## LDBPK_301280, NadR/Ttd14 AAA domain-containing protein in Leishmania donovani

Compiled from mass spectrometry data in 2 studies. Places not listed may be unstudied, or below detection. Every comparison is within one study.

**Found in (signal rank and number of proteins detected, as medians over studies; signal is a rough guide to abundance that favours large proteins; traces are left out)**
* axenic amastigotes | no. 1200 of 2500 (1 study)
* cultured cells | no. 2200 of 5600 (1 study)

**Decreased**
* 48 h putrescine starvation vs putrescine-supplemented 0 h [Leishmania donovani ornithine decarboxylase deletion (del-odc) promastigotes]: 1.7x (n=3)